## Nucleolar protein 16 (Nop16) in Mus musculus

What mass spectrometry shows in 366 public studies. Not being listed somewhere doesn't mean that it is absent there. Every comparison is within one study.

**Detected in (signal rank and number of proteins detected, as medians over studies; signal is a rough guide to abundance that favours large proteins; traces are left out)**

* BMA3.1A7 cells  #400 of 5500 (1 study)
* MIN6 cells  #680 of 8300 (1 study)
* pancreatic cancer organoids  #600 of 5100 (1 study)
* J774A.1 cells  #710 of 5900 (1 study)
* E0771 cells  #790 of 6000 (1 study)
* CGR8 cells  #810 of 6000 (1 study)
* Neuro-2a cells  #770 of 5200 (4 studies, 660 to 2100)
* BV-2 cells  #860 of 6200 (3 studies, 470 to 1100)
* MEF cells  #790 of 5100 (1 study)
* small cell lung cancer cells  #940 of 5700 (1 study)
* pluripotent stem cells  #1100 of 7000 (1 study)
* CD8+ T cells  #1100 of 6500 (14 studies, middle half 810 to 1600)
* posterior presomitic mesoderm  #1200 of 7400 (1 study)
* somites  #1200 of 7500 (1 study)
* anterior presomitic mesoderm  #1200 of 7500 (1 study)
* head  #1100 of 5800 (1 study)
* IMG microglial cells  #1300 of 7700 (2 studies)
* leukemia stem cells  #1200 of 6100 (2 studies, 630 to 1700)
* pancreatic epithelial cells  #1100 of 5400 (1 study)
* neuroblastoma tumor  #1400 of 8200 (2 studies, 1200 to 1600)
* hematopoietic progenitor cells  #1400 of 6600 (1 study)
* embryo  #1300 of 5700 (1 study)
* immortalized bone marrow-derived macrophages  #1200 of 4400 (5 studies, 670 to 2000)
* gastruloids  #1300 of 5000 (1 study)
* activated B cells  #1600 of 7800 (2 studies, 1000 to 2200)
* kidney medullary cells  #1200 of 4200 (1 study)
* blood progenitor cells  #1700 of 8300 (1 study)
* bone marrow inflammatory monocytes  #1500 of 6700 (1 study)
* spermatogonia  #1500 of 5900 (2 studies, 1300 to 1700)
* embryonic stem cells  #1400 of 5000 (25 studies, middle half 850 to 1500)
* pre-B cells  #1100 of 3100 (1 study)
* RAW264.7 cells  #1500 of 5300 (3 studies, 740 to 1800)
* pancreatic cancer cells  #1700 of 7100 (1 study)
* Ba/F3 cells  #1500 of 4900 (3 studies, 1300 to 1600)
* spinal cord stem cell cultures  #1800 of 7700 (1 study)
* tenocytes  #1700 of 6200 (1 study)
* spermatocytes  #1800 of 7000 (1 study)
* CLU177 cells  #1400 of 4100 (1 study)
* spleen B cells  #1700 of 5900 (2 studies, 1500 to 1800)
* Hepa 1-6 cells  #1700 of 6100 (2 studies, 1600 to 1800)
* immortalized macrophages  #1500 of 4900 (1 study)
* peritoneal exudate cells  #1500 of 4700 (1 study)
* femur  #1800 of 6200 (1 study)
* MutuDC cells  #1800 of 6400 (1 study)
* LM3 cells  #1700 of 5800 (1 study)
* mammary tumor cells  #1200 of 2800 (2 studies, 940 to 1400)
* CD4+ T cells  #1800 of 6100 (9 studies, middle half 1300 to 2200)
* activated CD4+ T cells  #1600 of 4600 (2 studies, 1000 to 2200)
* naive CD4+ T cells  #1500 of 3800 (3 studies, 1400 to 1900)
* NIH-3T3 cells  #1700 of 4900 (7 studies, 860 to 2300)
* lung adenocarcinoma cells  #1800 of 5500 (1 study)
* spleen  #2200 of 8100 (7 studies, 1100 to 2800)
* CT26 cells  #1100 of 2100 (1 study)
* marginal zone B cells  #1700 of 4900 (1 study)
* splenic marginal zone B cells  #1700 of 4900 (1 study)
* thymus  #2200 of 7900 (2 studies, 1800 to 2500)
* renal proximal tubule cells  #1100 of 2000 (1 study)
* forearm bone  #2000 of 6400 (1 study)
* mIMCD-3 cells  #1800 of 5100 (2 studies, 1200 to 2400)
* pelvis  #1900 of 6100 (1 study)
* T cells  #2100 of 6800 (2 studies, 1300 to 2800)
* RAW264.7 cells (Mus musculus with Streptococcus suis)  #1300 of 2800 (1 study)
* muscle satellite cells  #1300 of 2700 (1 study)
* cytotoxic T cells  #2100 of 6600 (5 studies, 1500 to 2200)
* lymph node T cells  #2100 of 7000 (1 study)
* Pfa1 embryonic fibroblasts  #1300 of 2800 (1 study)
* T-cell blasts  #1700 of 4100 (1 study)
* peritoneal macrophages  #2100 of 6800 (1 study)
* neural retina  #2000 of 6200 (2 studies, 1600 to 2500)
* B cells  #2000 of 6000 (3 studies, 2000 to 4900)
* LLC cells  #1900 of 5500 (1 study)
* primary myoblasts  #1900 of 5000 (2 studies, 1000 to 2700)
* AML cells  #2000 of 5600 (1 study)
* B16-F10 cells  #2300 of 7400 (1 study)
* fibroblasts  #2100 of 6400 (2 studies, 1900 to 2300)
* colon epithelium (Mus musculus with Citrobacter rodentium)  #2100 of 6300 (1 study)
* retinal progenitor cells  #1800 of 4700 (1 study)
* intestine  #2400 of 7800 (2 studies, 1900 to 2800)
* Paneth cells (Mus musculus with Salmonella enterica)  #1800 of 4600 (1 study)
* lineage-negative bone marrow cells  #1700 of 4000 (1 study)
* hepatoma cells  #2500 of 8600 (1 study)
* naive CD8+ T cells  #1900 of 4700 (2 studies, 1800 to 2000)
* lung tumor-derived cells  #1200 of 1800 (1 study)
* Hoxb8-FL cells  #1400 of 2600 (1 study)
* cardiac outflow tract  #2200 of 6200 (1 study)
* bEnd.3 cells  #2100 of 5300 (2 studies, 1500 to 2600)
* cultured microglia  #2400 of 7000 (1 study)
* embryonic fibroblasts  #2100 of 5500 (23 studies, middle half 1400 to 2500)
* C2C12 cells  #2200 of 6100 (2 studies, 1300 to 3200)
* colon epithelial cells  #2400 of 6800 (3 studies, 1700 to 3100)
* embryo head  #2500 of 7400 (1 study)
* skeletal muscle  #2400 of 6500 (3 studies, 1900 to 4400)
* natural killer cells  #2000 of 4600 (2 studies, 1500 to 2400)
* Paneth cells  #2000 of 4600 (1 study)
* forebrain excitatory neurons  #2000 of 4700 (1 study)
* ML-1 cells  #2500 of 7000 (1 study)
* pancreas  #2500 of 7400 (2 studies, 2500 to 2600)
* mini-oocytes  #2300 of 6000 (1 study)
* Th17 cells  #2000 of 4600 (2 studies, 1800 to 2300)
* blastocyst  #2000 of 4400 (3 studies, 1100 to 2600)
* AML12 cells  #2300 of 5800 (2 studies, 2200 to 2500)
* muscle stem cells  #2400 of 5900 (2 studies, 1900 to 2800)
* intestinal crypts  #2000 of 4100 (1 study)
* retina  #2100 of 4500 (8 studies, middle half 1700 to 2200)
* Y1 cells  #1900 of 3400 (1 study)
* preCFU-E bone marrow progenitors  #2100 of 4400 (1 study)
* hepatocytes  #2600 of 6600 (3 studies, 1100 to 4200)
* Hoxb8 progenitor cells  #2200 of 4800 (1 study)
* B16 cells  #2500 of 5600 (1 study)
* cancer-associated fibroblasts  #2500 of 5500 (1 study)
* Th2 cells  #2800 of 7200 (2 studies, 2200 to 3400)
* skin fibroblasts  #2400 of 5400 (1 study)
* activated splenocytes  #2400 of 5000 (1 study)
* primary hepatocytes  #2400 of 4900 (2 studies, 2100 to 2700)
* Pfa1 cells  #2200 of 4100 (1 study)
* preMegE bone marrow progenitors  #2200 of 4200 (1 study)
* colon  #3100 of 8200 (4 studies, 2700 to 4900)
* neocortex  #2500 of 5100 (1 study)
* KP-1 cells  #2100 of 3600 (1 study)
* peritoneal mast cells  #2400 of 4700 (1 study)
* cerebral cortex  #2900 of 6500 (4 studies, 1900 to 4500)
* osteoclasts  #2100 of 3400 (1 study)
* blood myeloid cells  #2800 of 6000 (1 study)
* microglia  #2800 of 6100 (8 studies, middle half 1700 to 3200)
* iKras PDAC cells  #2600 of 5100 (1 study)
* alveolar macrophages  #2300 of 4000 (1 study)
* diaphragm  #2900 of 6100 (1 study)
* bone marrow monocytes  #2500 of 4200 (1 study)
* NCU10K cells  #2300 of 3600 (1 study)
* liver  #2800 of 5700 (50 studies, middle half 2300 to 3400)
* round spermatids  #3200 of 7000 (1 study)
* intestinal organoids  #2800 of 5300 (2 studies, 2400 to 3200)
* macrophages  #2900 of 5500 (2 studies, 2600 to 3100)
* glomerulus  #3300 of 7400 (2 studies, 3000 to 3600)
* bone marrow-derived macrophages  #3100 of 6300 (6 studies, 1600 to 3200)
* neural stem cells  #2500 of 4000 (3 studies, 1500 to 3400)
* paw skin  #3300 of 6900 (2 studies, 3000 to 3600)
* cerebellum  #3200 of 6600 (3 studies, 3100 to 3300)
* brown adipose tissue  #2900 of 5300 (2 studies, 1800 to 4000)
* reprogrammed hepatocytes  #2500 of 3800 (1 study)
* small intestine epithelium  #2900 of 4900 (1 study)
* pericytes  #2900 of 5000 (1 study)
* lung  #3200 of 6100 (6 studies, 1400 to 4500)
* lung tumor  #2900 of 5000 (2 studies, 2700 to 3100)
* liver-recruited macrophages  #2800 of 4600 (1 study)
* bone marrow pro/pre-B cells  #2700 of 4200 (1 study)
* stomach  #3800 of 8000 (2 studies, 3000 to 4600)
* testis  #3600 of 7200 (3 studies, 2500 to 5300)
* splenic red pulp macrophages  #3400 of 6400 (1 study)
* kidney glomerulus  #4000 of 8800 (1 study)
* colon (Mus musculus with Citrobacter rodentium)  #3000 of 4700 (1 study)
* mast cells  #3500 of 6600 (1 study)
* ovary  #3600 of 6900 (2 studies, 3400 to 3800)
* preosteoclasts  #3300 of 5600 (1 study)
* heart  #3600 of 6500 (3 studies, 2300 to 4100)
* spinal cord macrophages  #4100 of 8400 (1 study)
* intestinal epithelial cells  #3800 of 7300 (1 study)
* kidney tubules  #3700 of 6600 (1 study)
* dorsal root ganglion  #4300 of 8800 (2 studies, 3900 to 4700)
* thoracic aorta  #4100 of 7900 (1 study)
* spinal cord neural stem cells  #3400 of 5400 (1 study)
* kidney  #4100 of 7700 (6 studies, 2200 to 5500)
* cortical neurons  #3700 of 6000 (3 studies, 2300 to 5200)
* podocytes  #4200 of 7400 (1 study)
* hippocampus  #3900 of 6600 (3 studies, 3000 to 5300)
* pancreatic islets  #4500 of 8400 (3 studies, 3400 to 5700)
* brain  #4400 of 7700 (8 studies, middle half 4000 to 4700)
* striatum  #4400 of 7700 (2 studies, 3700 to 5000)
* gonadal white adipocytes  #4400 of 7600 (1 study)
* brain endothelial cells  #3800 of 5500 (1 study)
* lung fibroblasts  #4600 of 7100 (1 study)
* primary neurons  #5400 of 9200 (1 study)
* thalamus  #5600 of 8800 (1 study)
* glomeruli  #6400 of 9700 (1 study)

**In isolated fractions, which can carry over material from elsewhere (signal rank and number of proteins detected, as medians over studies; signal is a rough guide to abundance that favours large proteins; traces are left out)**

* pluripotent stem cells, chromatin  #250 of 5600 (1 study)
* embryonic stem cells, acid-extracted histones  #120 of 1200 (1 study)
* embryonic stem cells, mitotic chromosomes  #220 of 3100 (1 study)
* embryonic stem cells, nucleus  #390 of 4900 (2 studies, 290 to 490)
* embryonic stem cells, chromatin  #410 of 3400 (6 studies, 110 to 660)
* Neuro-2a cells, insoluble fraction  #220 of 800 (1 study)
* leptotene/zygotene spermatocytes, chromatin  #360 of 1700 (1 study)
* epiblast stem cells, chromatin  #1100 of 4000 (1 study)
* early differentiated embryonic stem cells, chromatin  #1200 of 4200 (1 study)
* stem cells, chromatin  #1200 of 4300 (1 study)
* mesothelial cells, membranes  #1500 of 6000 (1 study)
* C2C12 cells, nucleus  #1600 of 5800 (1 study)
* bone marrow, cytoplasm  #1800 of 7300 (1 study)
* bone marrow, membranes  #2500 of 8500 (1 study)

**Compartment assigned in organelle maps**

* nucleus, non-chromatin  E14TG2a cells
* nucleus  liver

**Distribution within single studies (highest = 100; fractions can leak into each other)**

* blastocyst 100, morula 41, 8-cell embryo 32, 4-cell embryo 18, down to late 2-cell embryo 15
* BV-2 cells 100, microglia 91, cultured microglia 25
* liver 100, kidney 62, brain 45
* paw skin 100, dorsal root ganglion 90, sciatic nerve 20, dorsal spinal cord 17

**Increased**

* 8-cell embryo vs 4-cell embryo — mouse oocytes and preimplantation embryos — 1.7-fold (n=3)
* LPS + IL-4 stimulation vs naive — primary B cells from mouse lymph nodes, activated in culture — 2.5-fold (n=3)
* activated vs naive — primary B cells from mouse lymph nodes — 2.9-fold (n=3)
* LPS and IL-4 (24 h) vs naive — CD19+ B cells sorted from lymph nodes of adult C57BL/6 mice — 2-fold (n=3)
* anti-IgM (40 h) vs naive — B cells purified from lymph nodes of adult C57BL/6 mice — 1.5-fold (n=3)
* anti-IgM + anti-CD40 (40 h) vs naive — B cells purified from lymph nodes of adult C57BL/6 mice — 1.8-fold (n=3)
* blastocyst vs full-grown oocyte — blastocysts from C57BL/6J female x PWK/PhJ male mice, cultured in vitro from 8-cell embryos vs full-grown oocytes of C57BL/6J female mice — quantified only in Blastocyst (n=2)
* chronic inflammation vs control, in CD11b-low precursors — Ly6C-high CD11b-low monocytes (homeostatic osteoclast precursors) sorted from bone marrow of mice — 1.6-fold (n=4)
* leukemia with heterozygous mutant IL7R vs control pro/pre-B cells — sorted CD45-intermediate B220-intermediate IgM-negative pro- and pre-B cell precursors from bone marrow of mice — 1.6-fold (n=3)
* leukemia with homozygous mutant IL7R vs control pro/pre-B cells — sorted CD45-intermediate B220-intermediate IgM-negative pro- and pre-B cell precursors from bone marrow of mice — 1.7-fold (n=3)
* sorafenib vs DMSO — C2C12 mouse myotubes — 1.9-fold (n=3)
* CD3/CD28 activation for 24 h vs non-stimulated, empty vector — primary CD4+ T cells from mice transduced with an empty vector — 1.8-fold (n=4)
* CD3/CD28 activation for 48 h vs non-stimulated, empty vector — primary CD4+ T cells from mice transduced with an empty vector — 2.1-fold (n=4)
* NAE1 knockout vs wild type — activated CD8+ T cells from mice — 1.9-fold (n=4)
* CD3/CD28 stimulation for 48 h vs not stimulated, Foxk1 knockout — CD8+ T cells from wild-type mice — 2.3-fold (n=4)
* CRM12 C. rodentium-attached cells (6 dpi) vs uninfected — EpCAM+ colonic epithelial cells sorted from distal colon of C57BL/6 mice — 1.5-fold (n=3)
* CYLD-deficient vs wild-type, day 4 of reprogramming — mouse embryonic fibroblasts and early iPSC colonies during reprogramming with Yamanaka factors — 1.8-fold (n=3)
* day 3 vs day 0 of reprogramming, CYLD-deficient — mouse embryonic fibroblasts and early iPSC colonies during reprogramming with Yamanaka factors — 1.8-fold (n=3)
* LPS (6 h) vs untreated — immortalized mouse macrophages (wild type) — 1.8-fold (n=3)
* LPS (24 h) vs untreated — immortalized mouse macrophages (wild type) — 2-fold (n=3)
* LPS (6 h) vs untreated, in MARCKS knockout cells — immortalized mouse macrophages with CRISPR MARCKS knockout — 1.8-fold (n=3)
* wild-type Citrobacter rodentium infection vs uninfected — intestinal epithelial cells isolated from the colon of mice — 2.6-fold (n=2)
* Slc33a1 knockout with empty vector vs Slc33a1 cDNA add-back — Slc33a1 knockout KPK mouse lung cancer cells — 1.5-fold (n=3)
* late 2-cell embryo vs late 1-cell embryo — mouse oocytes and preimplantation embryos — quantified only in late 2-cell (n=3)
* low arginine vs normal arginine medium, both with DMSO — mouse MBEC4 brain microvascular endothelial cells — 1.6-fold (n=3)
* APP NL-G-F knock-in vs wild type, 12 months old — CD11b-positive microglia isolated from cerebrum of mice — 1.6-fold (n=3)
* 24 h activation with anti-CD3/CD28 vs resting, young mice — naive CD4+ T cells purified from spleens of mice — 2.3-fold (n=3)
* valinomycin with oleic acid vs valinomycin alone — mouse NIH-3T3 fibroblasts — 37-fold (n=3)
* siRNA knockdown vs negative control siRNA — cultured NG2-positive pericytes from mouse skin — 1.5-fold (n=3)
* spared nerve injury vs sham surgery, 14 days after — sciatic nerve of 4-week-old female mice — 1.7-fold (n=5)
* IL-1β and IL-23 (psoriatic) vs IL-7 alone (homeostatic) — in vitro-expanded IL-17-producing γδ T cells from mouse lymph nodes — 1.9-fold (n=12)

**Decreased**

* quizartinib (24 h) vs untreated — mouse Ba/F3 cells expressing FLT3-ITD with the insertion in the juxtamembrane domain — 1.8-fold (n=4)
* Compound 27 Elovl1 inhibitor (7 days) vs vehicle — membrane fraction of bone marrow cells from INR leukemic mice co-cultured with bone marrow endothelial cells — 1.7-fold (n=3)
* 4 weeks vs 1 week of age — brain of C57BL/6J mice — 1.9-fold (n=9)
* C. rodentium-attached vs non-attached cells, wild-type infection at 6 dpi — EpCAM+ colonic epithelial cells sorted from distal colon of C57BL/6 mice — 2.2-fold (n=3)
* C. rodentium-attached vs non-attached cells, CRM12 infection at 6 dpi — EpCAM+ colonic epithelial cells sorted from distal colon of C57BL/6 mice — 1.8-fold (n=3)
* oxaliplatin (50 uM, 48 h) vs vehicle — cultured dorsal root ganglion explants of adult wild-type mice — 1.7-fold (n=4)
* oxaliplatin (25 uM, 48 h) vs vehicle — cultured dorsal root ganglion explants of adult wild-type mice — 1.6-fold (n=4)
* 2i + LIF medium vs serum + LIF medium — chromatin purified by SPACE from 46C mouse embryonic stem cells — 1.8-fold (n=2)
* hypoxia (2% O2, 7 days) vs normoxia (20% O2) — mouse E14 embryonic stem cells cultured without feeders — 1.7-fold (n=2)
* day 4 neutrophils vs day 0 progenitors, control cells — neutrophils differentiated from mouse Hoxb8 cells for 4 days vs mouse Hoxb8 cell-derived progenitors, before differentiation — quantified only in d0 control (n=3)
* differentiated enterocyte-like state (Wnt inhibition with IWP-2) vs crypt-like state (Wnt stimulation with CHIR99021) — mini-gut organoids grown from mouse Lgr5+ intestinal stem cells in Matrigel — 4-fold (n=3)
* differentiated (Wnt inhibition, IWP-2) vs crypt-like (Wnt stimulation, CHIR99021) — mini-gut organoids grown in Matrigel from mouse Lgr5+ intestinal stem cells — 3.9-fold (n=3)
* 4 weeks vs 1 week of age — kidney of C57BL/6J mice — 1.5-fold (n=10)
* Neisseria OMVs (50 µg/mL, 24 h) vs PBS — mouse macrophages in culture — 2.1-fold (n=3)
* poly(I:C) (10 µg/ml, 24 h) vs untrained — macrophages differentiated in culture from mouse Hoxb8 progenitors with M-CSF — 2-fold (n=4)
* valinomycin vs vehicle — mouse NIH-3T3 fibroblasts — 73-fold (n=3)
* postnatal day 5 vs day 2 — oocytes isolated from mouse ovaries — 1.6-fold (n=6)
* 24 h 2D culture of primary hepatocytes vs whole liver — primary hepatocytes isolated from liver of adult male C57BL/6NTac mice and 2D-cultured vs liver of adult male C57BL/6NTac mice — 3.2-fold (n=8)
* round spermatids vs late diplotene spermatocytes — sorted male germ cells from mouse testis — 1.9-fold (n=3)
* zygotene vs leptotene spermatocytes — sorted male germ cells from mouse testis — 1.6-fold (n=3)

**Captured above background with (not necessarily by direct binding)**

* BirA*-Roquin-1 pull-down vs BirA* alone — streptavidin pull-downs of BirA*-fusion proximity labeling in mouse embryonic fibroblasts (MEFs) — 6.1-fold (n=4)
* TET1 pull-down from wild-type cells vs Tet1 knockout cells — anti-TET1 ChIP-MS pull-downs from mouse embryonic stem cells grown in serum plus LIF — quantified only in wild type (n=3)
* EU-labelled vs no-EU control, 0 h of NANOG degradation — EU-RNA click-chemistry pull-downs from mouse embryonic stem cells — quantified only in EU 0 h (n=3)
* EU-labelled vs no-EU control, 2 h of NANOG degradation — EU-RNA click-chemistry pull-downs from mouse embryonic stem cells — 2.7-fold (n=3)
* EU-labelled vs no-EU control, 6 h of NANOG degradation — EU-RNA click-chemistry pull-downs from mouse embryonic stem cells — 5.7-fold (n=3)

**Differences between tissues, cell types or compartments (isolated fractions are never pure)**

* dorsal spinal cord vs dorsal root ganglia — Mus musculus — 4.9-fold lower (n=6)
* kidney vs brain — Mus musculus — 1.4-fold higher (n=2)
* kidney vs liver, ZT4 — Mus musculus nuclear extract — 1.8-fold lower (n=3)
* kidney vs liver, ZT10 — Mus musculus nuclear extract — 3.2-fold lower (n=3)
* liver vs brain — Mus musculus — 2.2-fold higher (n=2)
* lung vs liver, ZT7 — Mus musculus nuclear extract — 3.5-fold lower (n=3)
* lung vs liver, ZT10 — Mus musculus nuclear extract — 2-fold lower (n=3)
* nucleus vs whole cell input — mouse neural stem cells — 1.8-fold higher (n=4)
* pDC vs cDC2 — Mus musculus — 1.5-fold lower (n=4)
* outer nuclear layer vs photoreceptor segments, in control mice — Mus musculus — 25-fold higher (n=6)
* TIS vs parental cell lysate — Mus musculus T-cell blasts — quantified only in CD4 T cells (n=3)
* TIS vs parental cell lysate — Mus musculus T-cell blasts — quantified only in CD8 T cells (n=3)
* exosomes vs parental cell lysate — Mus musculus T-cell blasts — quantified only in CD8 T cells (n=3)